KARS1 Lysine--tRNA ligase in Bos taurus [F1MMK8]

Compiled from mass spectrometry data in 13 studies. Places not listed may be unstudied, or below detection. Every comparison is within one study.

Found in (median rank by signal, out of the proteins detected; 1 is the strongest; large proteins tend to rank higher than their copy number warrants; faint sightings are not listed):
* blastocyst: rank 370 of 2200 (2 studies, 340 to 390)
* rumen epithelium: rank 440 of 3000 (1 study)
* granulosa cells: rank 560 of 4100 (1 study)
* 4-6 cell embryo: rank 420 of 1600 (1 study)
* kidney: rank 770 of 5200 (1 study)
* submandibular gland: rank 720 of 3100 (1 study)
* 8-12 cell embryo: rank 560 of 1600 (1 study)
* arcuate nucleus: rank 920 of 4300 (1 study)
* corpus luteum: rank 600 of 1700 (1 study)
* embryo: rank 700 of 1700 (1 study)
* myoblasts: rank 1500 of 4800 (1 study)
* sperm: rank 1300 of 2500 (1 study)
* milk somatic cells: rank 1100 of 1500 (1 study)

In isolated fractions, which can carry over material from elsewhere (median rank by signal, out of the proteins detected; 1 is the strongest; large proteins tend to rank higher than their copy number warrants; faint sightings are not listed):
* uterine fluid, extracellular vesicles: rank 220 of 1200 (1 study)

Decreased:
* conventional differentiation medium vs undifferentiated myoblasts in myoblast medium [primary bovine myoblast lines derived from skeletal muscle and expanded in culture]: 1.7x (n=2)